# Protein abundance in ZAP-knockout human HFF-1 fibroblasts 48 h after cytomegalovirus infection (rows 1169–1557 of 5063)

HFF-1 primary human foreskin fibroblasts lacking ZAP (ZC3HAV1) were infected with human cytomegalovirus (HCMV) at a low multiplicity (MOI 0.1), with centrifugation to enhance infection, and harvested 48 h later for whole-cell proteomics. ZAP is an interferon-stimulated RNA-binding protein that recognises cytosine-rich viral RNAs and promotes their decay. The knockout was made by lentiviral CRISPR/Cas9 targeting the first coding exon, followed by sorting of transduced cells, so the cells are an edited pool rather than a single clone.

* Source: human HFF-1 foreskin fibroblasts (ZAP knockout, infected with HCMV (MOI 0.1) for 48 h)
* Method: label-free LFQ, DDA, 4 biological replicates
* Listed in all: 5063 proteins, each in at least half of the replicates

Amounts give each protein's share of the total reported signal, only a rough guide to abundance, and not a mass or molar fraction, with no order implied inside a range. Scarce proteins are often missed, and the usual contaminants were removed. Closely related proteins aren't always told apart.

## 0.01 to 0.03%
* ABCF1
* ACAD9
* ACBD3
* ACO1
* ACSL4
* ADK
* ADSS2
* ALDH1B1
* ANXA7
* AP3M1
* APRT
* ARFGEF1
* ARL1
* ASCC3
* ATG9A
* ATP5F1D
* ATP6V0C
* ATP6V0D1
* ATP6V1H
* BAG6
* BRIX1
* BUB3
* BYSL
* CCAR1
* CDH13
* CDK5RAP3
* CDV3
* CFL2
* CHMP4B
* CHP1
* CLINT1
* CLIP1
* CLTB
* COL18A1
* COPS3
* COPS5
* COPS6
* COX6C
* COX7A2
* CPSF7
* CRK
* CRYAB
* CSNK2B
* CUTA
* CYB5B
* CYC1
* CYP51A1
* DBI
* DDX23
* DDX42
* DNAJB1
* DNAJC3
* DPP3
* EGFR
* EIF3K
* ENG
* EPB41L2
* ERAP1
* ESD
* EWSR1
* FHL2
* FKBP1A
* FKBP3
* FKBP8
* FNDC3A
* GAA
* GATD3
* GLO1
* GOLGA3
* GTPBP4
* HDGFL2
* HGS
* HMGB2
* HPCAL1/HPCA
* HPRT1
* IDH3B
* IGF2BP1
* IGF2BP3
* IVD
* KANK2
* LAMTOR1
* LEMD2
* LNPEP
* LNPK
* LRRFIP1
* LUZP1
* MAP2K2
* MBNL1
* ME2
* MRPL12
* MTCH1
* MX2
* NCSTN
* NDUFAB1
* NDUFB10
* NEK7
* NPLOC4
* NSDHL
* NUDT5
* NUP98
* OAS1
* P3H3
* PACSIN2
* PAFAH1B1
* PAICS
* PARP14
* PC
* PDCD5
* PDLIM4
* PDXK
* PFDN2
* PFDN6
* PFKM
* PGM2
* PLAA
* PLBD2
* PMPCA
* PMPCB
* PNN
* POGLUT3
* PON2
* PPA2
* PPM1G
* PPP1CB
* PPP1R7
* PPP2CB
* PPP2R2A
* PRCP
* PREP
* PRPF40A
* PRPF6
* PRPS1/PRPS1L1
* PRRC2A
* PSMB8
* PTGES3
* PTGR1
* PTK7
* PTMA
* PTPN1
* PXDN
* PYCR2
* RAB1A
* RAB21
* RAD50
* RAP1GDS1
* RBM39
* RDH11
* RDX
* RFC2
* RHEB
* RMDN3
* RO60
* ROCK2
* RPA1
* RPL30
* RRM2
* RRP12
* S100A16
* SAFB
* SAMM50
* SARNP
* SARS1
* SBDS
* SDF4
* SEC13
* SEC16A
* SEC23IP
* SEC24A
* SEC24B
* SEC61B
* SFN
* SGSH
* SH3GL1
* SH3KBP1
* SLC12A4
* SLC25A13
* SLC38A2
* SLIRP
* SMARCC2
* SMC4
* SMCHD1
* SNRPA1
* SON
* SPCS3
* SPECC1L
* SPTLC1
* SRP9
* STK24
* STT3B
* STX12
* SUN2
* SUPT5H
* SYNE1
* SYPL1
* TARDBP
* TBL2
* TCOF1
* TGFBI
* TICAM2/TMED7
* TIMM44
* TMTC3
* TNS1
* TOP2B
* TOR1AIP2
* TP53BP1
* TPBG
* TRIM4
* TRIOBP
* TXLNA
* UBE2I
* UBE2L3/UBE2L5
* UBE2L6
* UBQLN2
* USP7
* USP9X
* VAMP3
* VASP
* VPS29
* WASHC5
* WFS1
* YAP1
* YBX3

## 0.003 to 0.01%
* ABHD10
* ABI1
* ADPGK
* AGK
* AGPS
* ALDOC
* ALG2
* ANKFY1
* AP2S1
* APPL2
* ARF6
* ARHGEF2
* ARMCX3
* ATP5ME
* ATP5MK
* ATP6AP1
* ATP6V0A1
* ATP6V1C1
* BLVRB
* BTF3L4
* CAPG
* CD59
* CD99
* CDH2
* CELF1
* CERS2
* CISD1
* CKB
* CLPX
* CMPK2
* CPD
* CPOX
* CUL1
* CUL2
* DAD1
* DDAH1
* DDX18
* DGKA
* DIABLO
* DNAJC8
* DNPEP
* DPY30
* DTYMK
* DYNC1LI2
* EEF1E1
* EHD3
* EIF3J
* EIF4E
* EMC7
* ENO2
* EPS15L1
* ERAP2
* ERGIC2
* ERLIN1
* EXOC3
* FARP1
* FDPS
* FIS1
* FRYL
* GEMIN5
* GNG12
* GOPC
* GPS1
* GRSF1
* GSTM2
* GSTM3
* GYG1
* H6PD
* HK2
* HLA-C
* HMGCL
* HMOX2
* ITGA6
* LSM2
* MAGOHB
* MAN2A1
* MAP1LC3B/MAP1LC3B2
* MAP4K4
* MAVS
* MCTS1
* MRPS22
* MTAP
* MTPN
* MYO18A
* MYO1E
* NDUFA13
* NDUFA8
* NDUFV3
* NENF
* NHERF2
* NRDC
* NUP133
* NUP214
* OTUB1
* OXCT1
* PAPSS1
* PARP4
* PDGFRB
* PDS5A
* PDS5B
* PELP1
* PEPD
* PEX14
* PFN2
* PGAM5
* PLD3
* PLRG1
* PLXNB2
* POFUT2
* POLR2A
* POLR2B
* PPP1R18
* PRMT5
* PTPA
* PTPN11
* PTPN23
* RAB23
* RAB32
* RAB3B
* RAB8A
* RANBP1
* RANBP3
* RBBP4
* RBM12
* RBM25
* RBM4
* RCC1
* RETSAT
* RHOG
* RRAS2
* RRM1
* SCAMP3
* SEC23B
* SH3BGRL
* SKP1
* SLC35B2
* SLK
* SMARCA4
* SMC2
* SMU1
* SNRNP40
* SNTB2
* SNU13
* SNX6
* STIM1
* SUMO2
* SUPT6H
* TBCA
* TM9SF2
* TM9SF4
* TMEM165
* TOMM22
* TRIP12
* U2SURP
* UBQLN1
* UGGT2
* UNC45A
* UQCRB
* UQCRQ
* USP39
* UTP20
* VTA1
* WASHC4
* WDR36
* YIPF5
* YLPM1
* YTHDF3